G antigen 1 (GAGE1) in Homo sapiens [P0DTW1]

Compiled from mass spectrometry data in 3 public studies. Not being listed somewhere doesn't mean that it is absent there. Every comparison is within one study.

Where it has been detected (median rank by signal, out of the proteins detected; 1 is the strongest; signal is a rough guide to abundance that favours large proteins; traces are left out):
1321N1 cells: rank 1300 of 11000 (1 study)
H1688 cells: rank 940 of 2200 (1 study)

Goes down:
bleomycin (60 ug/mL, 72 h) vs DMSO control — human A549 lung adenocarcinoma cells — 3.7× (n=5)